**Double-stranded RNA-binding protein Staufen homolog 2 (STAU2) in Gallus gallus**

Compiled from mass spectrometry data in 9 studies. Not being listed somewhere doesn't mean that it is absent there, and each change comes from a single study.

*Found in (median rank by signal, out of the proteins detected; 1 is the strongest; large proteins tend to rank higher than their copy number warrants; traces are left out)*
  embryonic fibroblasts — #400 of 2300 (1 study)
  chondrogenic micromass culture — #920 of 5900 (1 study)
  brain — #1100 of 6300 (1 study)
  DT40 cells — #1100 of 5100 (2 studies, 780 to 1400)
  skeletal muscle — #500 of 1000 (1 study)
  midbrain — #1200 of 5800 (1 study)
  bursa of Fabricius (Gallus gallus with Reticuloendotheliosis virus) — #1200 of 5600 (1 study)
  liver — #1400 of 3300 (2 studies, 480 to 2200)

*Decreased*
  chondrogenic micromass cultures from chicken embryonic limb bud chondroprogenitor cells; day 15 vs day 1 of chondrogenic culture: 1.5-fold (n=3)